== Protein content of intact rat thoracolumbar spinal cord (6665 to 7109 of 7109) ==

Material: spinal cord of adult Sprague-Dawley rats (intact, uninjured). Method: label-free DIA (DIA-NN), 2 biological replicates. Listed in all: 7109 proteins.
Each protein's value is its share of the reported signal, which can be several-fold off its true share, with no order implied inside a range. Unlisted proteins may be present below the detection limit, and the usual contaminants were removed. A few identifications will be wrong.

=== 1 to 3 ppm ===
• Abcg1 ATP binding cassette subfamily G member 1 [A0A0G2K987]
• Acp3 Prostatic acid phosphatase [P20646]
• Aspn Asporin [A6J6W0]
• Bace2 Beta-secretase 2 [Q6IE75]
• Cav2 Caveolin-2 [Q2IBC5]
• Chrm2 Muscarinic acetylcholine receptor M2 [P10980]
• Clec11a C-type lectin domain family 11 member A [O88201]
• Dmp1 Dentin matrix acidic phosphoprotein 1 [P98193]
• Grin1 Glutamate receptor ionotropic, NMDA 1 [P35439]
• Grwd1 Glutamate-rich WD repeat-containing protein 1 [Q5XI13]
• Impa2 Inositol monophosphatase 2 [Q8CIN7]
• Kctd5 BTB/POZ domain-containing protein KCTD5 [B5DEL1]
• Kctd9 BTB/POZ domain-containing protein KCTD9 [D3ZE91]
• Lcat Phosphatidylcholine-sterol acyltransferase [P18424]
• Mrpl55 Mitochondrial ribosomal protein L55 [D3ZF99]
• Mta3 Metastasis-associated protein MTA3 [A0A8I6A0K7]
• Nell2 Protein kinase C-binding protein NELL2 [Q62918]
• P2ry2 P2Y purinoceptor 2 [P41232]
• Pcsk1 Neuroendocrine convertase 1 [P28840]
• Pop1 POP1 homolog, ribonuclease P/MRP subunit [A0A0G2K4R5]
• Prg2 Bone marrow proteoglycan [Q63189]
• Rab3il1 RAB3A interacting protein-like 1 [A0A8I5ZYP6]
• Rdh10 Retinol dehydrogenase 10 [Q80ZF7]
• Rnaseh2b Ribonuclease H2 subunit B [Q5XI96]
• Rundc3b RUN domain-containing protein 3B [Q3B7K9]
• Snx29 Sorting nexin 29 [A0A8I6A5K5]
• Stn1 CST complex subunit STN1 [Q6AYD2]
• Tulp3 Tubby-like protein [F1M656]

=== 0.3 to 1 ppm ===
• Abca7 ATP-binding cassette sub-family A member 7 [Q7TNJ2]
• Abcg3l4 ATP-binding cassette, subfamily G (WHITE), member 3-like 4 [Q498U1]
• Adck5 AarF domain containing kinase 5 [G3V9I7]
• Adcy3 Adenylate cyclase type 3 [P21932]
• Adcy8 Adenylate cyclase type 8 [P40146]
• Adgrg2 Adhesion G-protein coupled receptor G2 [Q8CJ11]
• Adh7 All-trans-retinol dehydrogenase [NAD(+)] ADH7 [P41682]
• Akap13 A-kinase anchor protein 13 [F1M3G7]
• Albfm1 Albumin superfamily member 1 [A0A8I6AB30]
• Alg10b Dol-P-Glc:Glc(2)Man(9)GlcNAc(2)-PP-Dol alpha-1,2-glucosyltransferase [O88788]
• Alg3 Dol-P-Man:Man(5)GlcNAc(2)-PP-Dol alpha-1,3-mannosyltransferase [M0R7D2]
• Amn1 Protein AMN1 homolog [Q5U201]
• Ankrd34b Ankyrin repeat domain 34B [D3ZKP1]
• Apaf1 Apoptotic protease-activating factor 1 [Q9EPV5]
• Arhgap10 Rho GTPase-activating protein 10 [A0A8I5ZL97]
• Arhgap39 Rho GTPase-activating protein 39 [A0A8I5Y0P2]
• Armcx2 Armadillo repeat containing, X-linked 2 [Q642B5]
• Arrb2 Beta-arrestin-2 [P29067]
• Ascc2 Activating signal cointegrator 1 complex subunit 2 [D3ZPJ9]
• Asic2 Acid-sensing ion channel 2 [A0A0G2JTM0]
• Atg101 Autophagy-related protein 101 [Q6AY69]
• Atrx Transcriptional regulator ATRX [A0A0G2JXZ3]
• Bloc1s3 Biogenesis of lysosome-related organelles complex 1 subunit 3 [D4A3V6]
• Brd2 Bromodomain-containing protein 2 [Q6MGA9]
• Bspry B box and SPRY domain-containing protein [Q6P6S3]
• C1h19orf33 Similar to human chromosome 19 open reading frame 33 [D3ZE02]
• Car10 Carbonic anhydrase-related protein 10 [M0R8A5]
• Cbll1 E3 ubiquitin-protein ligase Hakai [A0A8I6AJZ8]
• Ccdc102a Coiled-coil domain-containing protein 102A [D3ZSR7]
• Ccdc12 Coiled-coil domain containing 12 [A0A8I6A5P0]
• Ccdc177 Coiled-coil domain containing 177 [D4A8V2]
• Cd36 Platelet glycoprotein 4 [Q07969]
• Cdc27 Cell division cycle protein 27 homolog [A0A8I5ZLM4]
• Cdk17 Cyclin-dependent kinase 17 [O35831]
• Cdkn2c Cyclin-dependent kinase 4 inhibitor C [Q8R5G4]
• Cfhr2l1 Cfh protein [Q5FVP9]
• Cfp Complement factor properdin [A6JZQ8]
• Champ1 Chromosome alignment-maintaining phosphoprotein 1 [A6IWF8]
• Chi3l1 Chitinase-3-like protein 1 [Q9WTV1]
• Chmp2a Charged multivesicular body protein 2A [A0A8I5ZY10]
• Ckmt2 Creatine kinase S-type, mitochondrial [A0A8I6A864]
• Clgn Calmegin [A0A8I6GKA5]
• Cnot10 CCR4-NOT transcription complex subunit 10 [Q5XIA4]
• Cnot11 CCR4-NOT transcription complex subunit 11 [B0BNA9]
• Cnot4 CCR4-NOT transcription complex subunit 4 [Q498M7]
• Col28a1 Collagen alpha-1(XXVIII) chain [D3ZN64]
• Cradd Death domain-containing protein CRADD [A0A8I6AGR2]
• Creld2 Protein disulfide isomerase Creld2 [Q4G063]
• Csf1r Macrophage colony-stimulating factor 1 receptor [A0A0G2KBC4]
• Csta3 Cystatin A family member 3 [A0A8I6AKE1]
• Ctla2a Cytotoxic T lymphocyte-associated protein 2 alpha [A0A8I6A3W4]
• Cyba Cytochrome b-245 light chain [Q62737]
• Cyp27a1 Sterol 26-hydroxylase, mitochondrial [P17178]
• Disp2 Protein dispatched homolog 2 [D3ZBZ6]
• Dop1a DOP1 leucine zipper like protein A [A0A8I6A0N6]
• Dph1 2-(3-amino-3-carboxypropyl)histidine synthase subunit 1 [A0A0G2K269]
• Dtnb Dystrobrevin [A0A0G2JVM6]
• Dtnbp1 Dysbindin [Q5M834]
• Dus2 Dihydrouridine synthase 2 [A0A8I5ZYR8]
• Ebp 3-beta-hydroxysteroid-Delta(8),Delta(7)-isomerase [Q9JJ46]
• Efcc1 EF-hand and coiled-coil domain containing 1 [D3ZRE8]
• Efnb1 Ephrin-B1 [P52796]
• Efnb2 Ephrin-B2 [A6IWT6]
• Eif4enif1 Eukaryotic translation initiation factor 4E nuclear import factor 1 [A0A8I5ZQM7]
• Elovl1 Elongation of very long chain fatty acids protein [A0A0G2K8N7]
• Emilin1 Elastin microfibril interfacer 1 [D3Z9E1]
• ENSRNOG00000062392 Ig-like domain-containing protein [A0A8I5ZM48]
• ENSRNOG00000063117 LINE-1 retrotransposable element ORF1 protein [A0A8I6AJ21]
• ENSRNOG00000064389 Ig-like domain-containing protein [A0A8I6A090]
• ENSRNOG00000065283 Ig-like domain-containing protein [M0R7Q2]
• ENSRNOG00000067504 Ig-like domain-containing protein [A0A8I6G2R9]
• Fads3 Fatty acid desaturase 3 [Q8K1P9]
• Fas Tumor necrosis factor receptor superfamily member 6 [Q63199]
• Fchsd2 F-BAR and double SH3 domains protein 2 [A0A0G2K219]
• Fkbp7 peptidylprolyl isomerase [A0A8I6AE14]
• Fli1 Fli-1 proto-oncogene, ETS transcription factor [Q4Z8P1]
• Fmn1 Formin 1 [D4A4Y9]
• Frmd4a FERM domain containing 4A [A0A0G2K2R0]
• Frs2 Fibroblast growth factor receptor substrate 2 [D4A244]
• Gbp5 Guanylate binding protein 5 [A0A8I5ZTN7]
• Glcci1 Glucocorticoid induced 1 [A0A8I6ACU6]
• Gpalpp1 GPALPP motifs-containing protein 1 [Q4V893]
• Gpam Glycerol-3-phosphate acyltransferase 1, mitochondrial [A0A0G2JV22]
• Gpc4 Glypican 4 [Q642B0]
• Gramd1a GRAM domain containing 1A [A0A8I6AJF2]
• Grik2 Glutamate receptor ionotropic, kainate 2 [P42260]
• Grip2 Glutamate receptor-interacting protein 2 [Q9WTW1]
• Grn Progranulin [P23785]
• H2az1 Histone H2A.Z [P0C0S7]
• Hacd4 Very-long-chain (3R)-3-hydroxyacyl-CoA dehydratase [A0A8I6AU59]
• Hdac8 Histone deacetylase 8 [B1WC68]
• Hecw1 HECT-type E3 ubiquitin transferase [A0A8I5ZQP0]
• Hspbap1 HSPB1-associated protein 1 [Q5BKC6]
• Hycc1 Hyccin PI4KA lipid kinase complex subunit 1 [A0A8I5ZKS4]
• Idnk Probable gluconokinase [Q32PY9]
• Ifgga2l1 Similar to interferon-inducible GTPase [F7F0H6]
• Ikbkb Inhibitor of nuclear factor kappa-B kinase subunit beta [Q9QY78]
• Il16 Pro-interleukin-16 [A0A8I5ZZI8]
• Irak4 Interleukin-1 receptor-associated kinase 4 [A0A8I6G1H3]
• Jakmip2 Janus kinase and microtubule interacting protein 2 [A0A0G2JT21]
• Jchain Joining chain of multimeric IgA and IgM [G3V6G1]
• Kank3 KN motif and ankyrin repeat domains 3 [A0A8I6AQY0]
• Kcnt1 Potassium channel subfamily T member 1 [Q9Z258]
• Kctd17 Potassium channel tetramerization domain containing 17 [A0A8I5ZRW4]
• Kdm3b Lysine-specific demethylase [A0A8I5ZXX2]
• Kirrel1 Kin of IRRE-like protein 1 [Q6X936]
• Klhl11 Kelch-like protein 11 [D3ZPJ1]
• Lama5 Laminin subunit alpha-5 [A0A8I6A4V6]
• Larp4 La ribonucleoprotein 4 [A0A8I5ZLN6]
• Lgals9 Galectin-9 [P97840]
• Lgi4 Leucine-rich repeat LGI family, member 4 [Q6P2A4]
• Lhfpl6 LHFPL tetraspan subfamily member 6 [A0A8L2QAJ8]
• Lmo7 LIM domain 7 [A0A0G2K8R3]
• Lrch3 Leucine rich repeats and calponin homology domain containing 3 [A0A8I5ZJI0]
• Lrfn5 Leucine-rich repeat and fibronectin type-III domain-containing protein 5 [D4A1J9]
• Lrrc75a Leucine rich repeat containing 75A [A0A8I6AZX8]
• Map3k5 mitogen-activated protein kinase kinase kinase [A0A8I6A280]
• Map4k2 Mitogen-activated protein kinase kinase kinase kinase [D3ZXB1]
• Mapda Adenosine deaminase-like [A0A8J8YAK5]
• Mcfd2 Multiple coagulation factor deficiency protein 2 homolog [Q8K5B3]
• Mef2d Myocyte-specific enhancer factor 2D [O89038]
• Mettl22 Methyltransferase-like protein 22 [D3Z9R2]
• Micall2 MICAL-like protein 2 [D3ZEN0]
• Mmp15 Matrix metallopeptidase 15 [D3ZCG5]
• Mmtag2 Multiple myeloma tumor-associated protein 2 homolog [Q5M9I6]
• Mob3b MOB kinase activator 3B [D3ZCN1]
• Morf4l1 Mortality factor 4-like protein 1 [Q6AYU1]
• Mpv17 Mitochondrial inner membrane protein Mpv17 [Q5BK62]
• Mrpl10 Large ribosomal subunit protein uL10m [P0C2C4]
• Mrpl14 Large ribosomal subunit protein uL14m [Q7M0E7]
• Mrps17 Small ribosomal subunit protein uS17m [D3ZTR1]
• Mrps21 Mitochondrial ribosomal protein S21 [B2RYT0]
• Mterf2 Transcription termination factor 2, mitochondrial [Q5XIE2]
• Mto1 5-taurinomethyluridine-[tRNA] synthase subunit MTO1, mitochondrial [F1LYH3]
• Mustn1 Musculoskeletal embryonic nuclear protein 1 [Q80XX4]
• N4bp1 NEDD4-binding protein 1 [D3ZT79]
• N6amt1 Methyltransferase N6AMT1 [D4ACA2]
• Naf1 H/ACA ribonucleoprotein complex non-core subunit NAF1 [Q52KK4]
• Nat9 Alpha/beta-tubulin-N-acetyltransferase 9 [A6HKK9]
• Nbn Nibrin [Q9JIL9]
• Ncf2 Neutrophil cytosol factor 2 [R4I3Z7]
• Ncor2 Nuclear receptor corepressor 2 [A0A0G2JU91]
• Nelfa Negative elongation factor complex member A [F7FPZ3]
• Nr2c2 Nuclear receptor subfamily 2, group C, member 2 [A0A8I5ZUI4]
• Ntng2 Netrin-G2 [A0A0G2K5J5]
• Nucks1 Nuclear ubiquitous casein and cyclin-dependent kinase substrate 1 [Q9EPJ0]
• Nudt13 NAD(P)H pyrophosphatase NUDT13, mitochondrial [M0R515]
• Nudt7 Nudix hydrolase 7 [A0A1W2Q618]
• Nup58 Nucleoporin p58/p45 [P70581]
• Oard1 ADP-ribose glycohydrolase OARD1 [A0A0G2K831]
• Olfm2 Noelin-2 [Q568Y7]
• Oma1 Metalloendopeptidase OMA1, mitochondrial [D3ZS74]
• Osbpl5 Oxysterol-binding protein [A0A0G2JV78]
• Paf1 RNA polymerase II-associated factor 1 homolog [Q4V886]
• Parn Poly(A)-specific ribonuclease PARN [A0A8J8Y7Y5]
• Pcf11 Pre-mRNA cleavage complex 2 protein Pcf11 [A0A8I6GJT1]
• Pdp2 [Pyruvate dehydrogenase [acetyl-transferring]]-phosphatase 2, mitochondrial [O88484]
• Pdpn Podoplanin [Q64294]
• Pdzd11 PDZ domain-containing protein 11 [A0A8I6A9Z8]
• Pex39 Smilar to human chromosome 6 open reading frame 226 [M0RDC2]
• Pgap4 GPI-N-acetylgalactosamine transferase PGAP4 [Q5EB73]
• Phc2 Polyhomeotic homolog 2 [D4A0M3]
• Pign GPI ethanolamine phosphate transferase 1 [A0A8I6AFB4]
• Plod2 procollagen-lysine 5-dioxygenase [D3ZQR7]
• Pml Protein PML [A0A8I6GKM3]
• Podxl2 Podocalyxin-like 2 [A0A8I5Y155]
• Pogz Pogo transposable element with ZNF domain [A0A0G2JY58]
• Pole3 DNA polymerase epsilon subunit 3 [Q642A5]
• Polr3f DNA-directed RNA polymerase III subunit RPC6 [A0A8I6G3H2]
• Pomk Protein O-mannose kinase [Q4V8A9]
• Porcn Protein-serine O-palmitoleoyltransferase porcupine [A0A8I5Y6B0]
• Prr18 Proline rich 18 [A0A8I6AGM4]
• Pter N-acetyltaurine hydrolase [Q63530]
• Pum3 Pumilio homolog 3 [Q562C7]
• R3hdm1 R3H domain containing 1 [A0A8I5ZLR3]
• Rabl3 Rab-like protein 3 [A0A8I5ZPU0]
• Ralgapa2 Ral GTPase-activating protein subunit alpha-2 [P86411]
• Rbm4b RNA-binding protein 4B [Q64LC9]
• Rbm6 RNA binding motif protein 6 [A0A8I6A326]
• Rbmxrtl RNA-binding motif protein, X chromosome retrogene-like [P84586]
• Riox2 Ribosomal oxygenase 2 [Q8CFC1]
• Rnf130 E3 ubiquitin-protein ligase RNF130 [Q6Y290]
• Rprd1a Regulation of nuclear pre-mRNA domain-containing protein [D4AAU4]
• Rtn2 Reticulon-2 [Q6WN19]
• Rwdd2b RWD domain-containing protein [A6JL75]
• Rxrb Retinoic acid receptor RXR-beta [P49743]
• Sash3 SAM and SH3 domain containing 3 [F7EM42]
• Scamp2 Secretory carrier-associated membrane protein [A0A8I6GL39]
• Scyl3 SCY1 like pseudokinase 3 [D3ZK09]
• Sec14l1 SEC14-like protein 1 [A0A8I5ZQG0]
• Sec22a Vesicle-trafficking protein SEC22a [Q642F4]
• Selenot Thioredoxin reductase-like selenoprotein T [Q1H5H1]
• Serpinb6b Serine (or cysteine) peptidase inhibitor, clade B, member 6b [A0A8I5ZQA7]
• Sf3b5 Splicing factor 3B subunit 5 [D4A5T1]
• Sh3bp4 SH3 domain-binding protein 4 [Q9JJS5]
• Sh3d19 SH3 domain containing 19 [A0A8I6A086]
• Shh Sonic hedgehog protein [Q63673]
• Sin3a Paired amphipathic helix protein Sin3a [A0A0G2K3H5]
• Sipa1l2 Signal-induced proliferation-associated 1 like 2 [A0A8I5ZPJ4]
• Slc18a2 Synaptic vesicular amine transporter [Q01827]
• Slc18a3 Vesicular acetylcholine transporter [Q62666]
• Slc25a32 Solute carrier family 25 member 32 [A0A8I5Y115]
• Slc25a35 Solute carrier family 25, member 35 [A0A8I6AH66]
• Slc35b1 Solute carrier family 35 member B1 [Q6V7K3]
• Slc38a2 Sodium-coupled neutral amino acid symporter 2 [Q9JHE5]
• Smg6 Telomerase-binding protein EST1A [D4A589]
• Smox Spermine oxidase [A0A0G2JY83]
• Sp100 SP100 nuclear antigen [A0A8I5ZMP9]
• Spred3 Sprouty-related, EVH1 domain containing 3 [A0A096MJ78]
• Srsf11 Serine and arginine rich splicing factor 11 [A0A0G2QC38]
• St3gal5 Lactosylceramide alpha-2,3-sialyltransferase [Q68G12]
• Steap2 STEAP2 metalloreductase [D4A6H3]
• Sting1 Stimulator of interferon genes protein [F1M391]
• Susd5 Sushi domain containing 5 [D3ZSC1]
• Tbc1d20 TBC1 domain family member 20 [A6KHM6]
• Tbc1d7 TBC1 domain family member 7 [A0A8I5ZX17]
• Tbl1xr1 F-box-like/WD repeat-containing protein TBL1XR1 [D3ZNF4]
• Tceal5 Transcription elongation factor A like 5 [M0RDJ7]
• Telo2 Telomere length regulation protein TEL2 homolog [D3ZQ30]
• Ten1 CST complex subunit TEN1 [A0A0G2K213]
• Tgfa Protransforming growth factor alpha [P01134]
• Thoc1 THO complex subunit 1 [F7FH27]
• Tia1 Cytotoxic granule associated RNA binding protein TIA1 [A0A8I6AKZ8]
• Tlcd1 TLC domain-containing protein 1 [Q5U2T1]
• Tmed1 Transmembrane emp24 domain-containing protein 1 [Q5BK85]
• Tmem125 Transmembrane protein 125 [D4A7F8]
• Tmem132a Transmembrane protein 132A [Q80WF4]
• Tmem223 Transmembrane protein 223 [D4AC93]
• Tmem229a Transmembrane protein 229A [D4ACS9]
• Tmem254 Transmembrane protein 254 [Q5U220]
• Tmem278 Transmembrane protein 88B [D4AAB3]
• Tor3a Torsin-3A [Q5M936]
• Tpst1 Protein-tyrosine sulfotransferase 1 [Q3KR92]
• Trarg1 Trafficking regulator of GLUT4 1 [Q2MHH0]
• Treml1 Triggering receptor expressed on myeloid cells-like 1 [D3ZYT6]
• Trim67 Tripartite motif-containing protein 67 [D3ZTX1]
• Trpv1 Transient receptor potential cation channel subfamily V member 1 [O35433]
• Ttc9b Tetratricopeptide repeat domain 9B [D3ZTK0]
• Ttgn1 Trans-Golgi network integral membrane protein TGN38 [P19814]
• Ttpal Alpha tocopherol transfer protein like [D3ZGM8]
• Tubb1 Tubulin beta chain [M0R8B6]
• Txlng Taxilin gamma [A0A8I6AMF7]
• Unk Unk zinc finger [D3ZV40]
• Urgcp Up-regulator of cell proliferation [A0A096MJ37]
• Usp12 Ubiquitin carboxyl-terminal hydrolase 12 [D0RB01]
• Vasn Vasorin [D3ZAE6]
• Vav2 Vav guanine nucleotide exchange factor 2 [A0A8I6APU5]
• Vwa5b1 von Willebrand factor A domain containing 5B1 [A0A8I6ADZ4]
• Wdr5 WD repeat-containing protein 5 [Q498M4]
• Wipf3 WAS/WASL-interacting protein family member 3 [Q9Z0G8]
• Xpo4 Exportin-4 [D3ZQI6]
• Zeb2 Zinc finger E-box-binding homeobox 2 [A0A0G2K8T6]
• Zfand1 AN1-type zinc finger protein 1 [D3ZQI4]
• Zfp593 Zinc finger protein 593 [F7FMG9]

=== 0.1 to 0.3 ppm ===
• Abi3bp ABI family member 3 binding protein [F1M0R2]
• Adra2a Alpha-2A adrenergic receptor [P22909]
• Aldh1a3 Retinaldehyde dehydrogenase 3 [Q8K4D8]
• Alkbh7 Alpha-ketoglutarate-dependent dioxygenase alkB homolog 7, mitochondrial [M0R7T2]
• Alox15 Polyunsaturated fatty acid lipoxygenase ALOX15 [Q02759]
• Ankhd1 Ankyrin repeat and KH domain containing 1 [A0A0G2K916]
• Arhgap15 Rho GTPase-activating protein 15 [Q6AYC5]
• Atp1a4 Sodium/potassium-transporting ATPase subunit alpha-4 [Q64541]
• Bak1 Bcl-2 homologous antagonist/killer [F7EQF3]
• Bche Carboxylic ester hydrolase [A0A8J8XQI9]
• Bfar Bifunctional apoptosis regulator [Q5PQN2]
• Brinp2 BMP/retinoic acid-inducible neural-specific protein 2 [Q8K1M8]
• C5h1orf216 Similar to human chromosome 1 open reading frame 216 [D3ZVC1]
• Carnmt1 Carnosine N-methyltransferase [Q5BJZ6]
• Ccndbp1 Cyclin-D1-binding protein 1 [Q5BK06]
• Ccp110 Centriolar coiled-coil protein 110 [A0A8I5ZJN5]
• Cd55 CD55 molecule (Cromer blood group) [A0A8I5XWT0]
• Ceacam1 Cell adhesion molecule CEACAM1 [P16573]
• Cetn3 Centrin-3 [G3V821]
• Chic1 Testis specific X-linked gene [A0A096MIY9]
• Chrnb2 Neuronal acetylcholine receptor subunit beta-2 [P12390]
• Clic6 Chloride intracellular channel protein 6 [Q811Q2]
• Col4a1 Collagen type IV alpha 1 chain [F1MA59]
• Cox18 Cytochrome c oxidase assembly factor COX18 [D4A568]
• Cracdl CRACD like [A0A8I6AQQ3]
• Ctse Cathepsin E [P16228]
• Cyb5r4 Cytochrome b5 reductase 4 [Q68EJ0]
• Dact3 Dishevelled-binding antagonist of beta-catenin 3 [M0R4J7]
• Ddx47 Probable ATP-dependent RNA helicase DDX47 [A0A8I5ZKX7]
• Ddx50 ATP-dependent RNA helicase DDX50 [A0A8I6AUH3]
• ENSRNOG00000065855 Ig-like domain-containing protein [A0A0G2JW41]
• ENSRNOG00000066766 GB1/RHD3-type G domain-containing protein [A0A8I5YC51]
• Ephb1 Ephrin type-B receptor 1 [P09759]
• Erich5 Glutamate-rich 5 [F1M6T7]
• Fcgr2 Low affinity immunoglobulin gamma Fc region receptor II [Q63203]
• Fgd2 FYVE, RhoGEF and PH domain-containing protein 4 [D3Z9I3]
• Fip1l1 Pre-mRNA 3'-end-processing factor FIP1 [Q5U317]
• Flcn Folliculin [Q76JQ2]
• Frmpd4 FERM and PDZ domain-containing protein 4 [A0A8I6GKT4]
• Frs3 Fibroblast growth factor receptor substrate 3 [Q52RG8]
• Fv1 Friend virus susceptibility 1 [F1LMA5]
• Gabpa GA-binding protein alpha chain [A0A8I6GML2]
• Gemin5 Gem-associated protein 5 [D3ZGD0]
• Gmip Gem-interacting protein [D3ZA46]
• Gp1ba Platelet glycoprotein Ib alpha chain [D3ZQU7]
• Gstt1 Glutathione S-transferase theta-1 [Q01579]
• Hgh1 Protein HGH1 homolog [Q6AY79]
• Homer2 Homer protein homolog 2 [O88801]
• Ift122 Intraflagellar transport protein 122 homolog [A0A0G2JZL6]
• Ikbkg NF-kappa-B essential modulator [Q6TMG5]
• Irf5 Interferon regulatory factor 5 [A0A0G2JUR2]
• Itga2 Integrin alpha-2 [A0A0G2K470]
• Jmjd7 Bifunctional peptidase and (3S)-lysyl hydroxylase JMJD7 [D3ZZV5]
• Lrfn4 Leucine-rich repeat and fibronectin type-III domain-containing protein 4 [D4ABX8]
• Lrmda Leucine-rich melanocyte differentiation-associated protein [A0A8I5ZZ54]
• Ly6g6c Lymphocyte antigen 6 family member G6C [D3ZX79]
• Lyar Cell growth-regulating nucleolar protein [Q6AYK5]
• Mcm4 DNA replication licensing factor MCM4 [G3V681]
• Med11 Mediator of RNA polymerase II transcription subunit 11 [A0A0G2K2A7]
• Mfap5 Microfibril associated protein 5 [A0A0G2K9S8]
• Mob3a MOB kinase activator 3A [B5DEX8]
• Mrpl30 Large ribosomal subunit protein uL30m [P0C2C1]
• Msh2 DNA mismatch repair protein Msh2 [P54275]
• Mtfmt Methionyl-tRNA formyltransferase, mitochondrial [Q5I0C5]
• Mtmr14 Myotubularin related protein 14 [A0A8I5ZNW5]
• Nhsl1 NHS-like 1 [A0A8I5Y5X6]
• Nmd3 60S ribosomal export protein NMD3 [B1WC44]
• Nmi N-myc (and STAT) interactor [A0A8I6A371]
• Nop10 H/ACA ribonucleoprotein complex subunit 3 [D3ZMP6]
• Nup188 Nucleoporin NUP188 [F1LRC6]
• Padi4 Protein-arginine deiminase type-4 [O88807]
• Panx2 Pannexin-2 [P60571]
• Pcdhac2 Cadherin-related neuronal receptor c2 [Q767H7]
• Pex12 Peroxisome assembly protein 12 [O88177]
• Pex2 Peroxisome biogenesis factor 2 [P24392]
• Pold2 DNA polymerase delta subunit 2 [Q6AXY4]
• Polr3e RNA polymerase III subunit E [A0A8I5ZZA4]
• Ppm1m Protein phosphatase, Mg2+/Mn2+ dependent, 1M [A0A8I5ZKD9]
• Ppp1r10 Serine/threonine-protein phosphatase 1 regulatory subunit 10 [O55000]
• Pus7 Pseudouridylate synthase 7 homolog [A0A8I5ZQ13]
• Rab7b Ras-related protein Rab-7b [D4A7A8]
• Rfesd Rieske domain-containing protein [D3ZF58]
• Rit1 small monomeric GTPase [A0A8I6ABM0]
• Rnf11 RING finger protein 11 [A0A8I6AJA6]
• Rpp25 Ribonuclease P protein subunit p25 [Q5PPN2]
• Sbspon Somatomedin B and thrombospondin, type 1 domain containing [D3ZS55]
• Shc4 SHC adaptor protein 4 [D4A3K2]
• Slc1a1 Excitatory amino acid transporter 3 [P51907]
• Slc25a44 Solute carrier family 25 member 44 [A0A0U1RRT2]
• Slc39a14 Metal cation symporter ZIP14 [A0A8I6ABU1]
• Smad3 Mothers against decapentaplegic homolog 3 [P84025]
• Smco3 Single-pass membrane protein with coiled-coil domains 3 like 1 [M0R3N5]
• Smg5 Nonsense-mediated mRNA decay factor [E9PU03]
• Smoc1 SPARC related modular calcium binding 1 [A0A8I6A4M6]
• Smurf2 E3 ubiquitin-protein ligase [A0A8I5ZUV2]
• Spata33 Spermatogenesis associated 33 [A0A8I6ADU7]
• Srd5a1 3-oxo-5-alpha-steroid 4-dehydrogenase 1 [P24008]
• Ssbp3 Single-stranded DNA-binding protein 3 [Q9R050]
• Ssh1 Protein phosphatase Slingshot homolog 1 [A0A8I6A2G7]
• Ssh3 Protein phosphatase Slingshot homolog 3 [Q5XIS1]
• St8sia1 Alpha-N-acetylneuraminide alpha-2,8-sialyltransferase [G3V7T2]
• Stat5a Signal transducer and activator of transcription [A0A8I6AQT9]
• Sympk Symplekin [A0A0G2K1E5]
• Tab3 TGF-beta activated kinase 1 (MAP3K7) binding protein 3 [A0A8I6ABN5]
• Tgfbr3 Transforming growth factor beta receptor type 3 [P26342]
• Tmem176b Transmembrane protein 176B [Q925D4]
• Tra2b Transformer-2 protein homolog beta [P62997]
• Tspan5 Tetraspanin-5 [Q68VK5]
• Vstm2l V-set and transmembrane domain-containing protein 2-like protein [D3ZDJ6]
• Wdcp WD repeat and coiled-coil-containing protein [A0A8I6A4H8]
• Wdfy4 WDFY family member 4 [A0A8I6GFA1]
• Wdr59 GATOR2 complex protein WDR59 [A0A8I6G9F8]
• Whrn Whirlin [Q810W9]
• Xkr4 XK-related protein 4 [Q5GH59]
• Zc3h18 Zinc finger CCCH domain-containing protein 18 [Q6TQE1]

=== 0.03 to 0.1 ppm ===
• Alkbh5 RNA demethylase ALKBH5 [D3ZKD3]
• Asb6 Ankyrin repeat and SOCS box-containing 6 [A0A8I6ANG1]
• Astn2 Astrotactin-2 [A0A096MK06]
• Bbs1 BBSome complex member BBS1 [A0A8I6A032]
• Bcar3 Breast cancer anti-estrogen resistance protein 3 homolog [D3ZAZ5]
• Btk Tyrosine-protein kinase [A0A0G2K6M9]
• Cnot2 CCR4-NOT transcription complex subunit 2 [A0A0G2K717]
• Csf1 Macrophage colony-stimulating factor 1 [Q8JZQ0]
• Ctcf Transcriptional repressor CTCF [A0A8I5ZMQ8]
• Eef2k Eukaryotic elongation factor 2 kinase [P70531]
• Fkrp Ribitol-5-phosphate transferase [Q4KLJ4]
• Helb DNA helicase B [D4AAN8]
• Igfbp3 Insulin-like growth factor-binding protein 3 [P15473]
• Inpp5e Phosphatidylinositol polyphosphate 5-phosphatase type IV [Q9WVR1]
• Irs1 Insulin receptor substrate 1 [P35570]
• Itm2a Integral membrane protein 2 [A6IV68]
• Lig4 DNA ligase [D4A0U6]
• Lrch4 Leucine rich repeats and calponin homology domain containing 4 [A0A8I6APG5]
• Lrp4 Low-density lipoprotein receptor-related protein 4 [Q9QYP1]
• Ltbr Lymphotoxin beta receptor [A0A8I6GJT5]
• Lurap1 Leucine rich adaptor protein 1 [D4A8G3]
• Man1c1 alpha-1,2-Mannosidase [A0A8I5ZVG8]
• Mcc MCC regulator of WNT signaling pathway [A0A0G2K098]
• Med20 Mediator of RNA polymerase II transcription subunit 20 [Q5XIE9]
• Mfhas1 Multifunctional ROCO family signaling regulator 1 [A0A8I5ZRZ8]
• Mtcl2 Microtubule crosslinking factor 2 [A0A8I5ZZ05]
• Ncbp3 Nuclear cap-binding protein subunit 3 [D3ZXL5]
• Ndufa4l2 NDUFA4, mitochondrial complex associated like 2 [D3ZXX8]
• Nop2 Nucleolar protein 1 [D4ACW1]
• Polr2i DNA-directed RNA polymerase subunit [D4A531]
• Ptp4a1 Protein tyrosine phosphatase type IVA 1 [Q78EG7]
• Rcbtb2 RCC1 and BTB domain-containing protein 2 [Q6P798]
• Ripk3 Receptor-interacting serine/threonine-protein kinase 3 [A0A8L2QEU9]
• Rnaseh2c Ribonuclease H2, subunit C [D4A434]
• Rngtt mRNA-capping enzyme [B5DFA8]
• Rsrc1 Serine/Arginine-related protein 53 [Q5PPJ2]
• Sdk1 Sidekick cell adhesion molecule 1 [A0A8I6A427]
• Sfxn4 Sideroflexin 4 [A0A8I6G785]
• Smarcd3 SWI/SNF related, matrix associated, actin dependent regulator of chromatin, subfamily d, member 3 [A0A8I5ZQQ2]
• Tmtc1 dolichyl-phosphate-mannose--protein mannosyltransferase [A0A8I5ZZ24]
• Tsen54 tRNA splicing endonuclease subunit 54 [A0A8I6AEJ0]
• Wbp1l WW domain binding protein 1-like [P0C1G7]
• Zftraf1 Zinc finger TRAF-type-containing protein 1 [P0DW89]

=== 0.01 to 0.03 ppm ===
• Dnajc28 DnaJ heat shock protein family (Hsp40) member C28 [Q6AYG2]
• Ecel1 Endothelin converting enzyme-like 1 [A0A8I6AM70]
• Gemin8 GEM (Nuclear organelle) associated protein 8 [Q6AY77]
• Uxs1 UDP-glucuronic acid decarboxylase 1 [Q5PQX0]
• Xpr1 Solute carrier family 53 member 1 [A0A0G2JXZ7]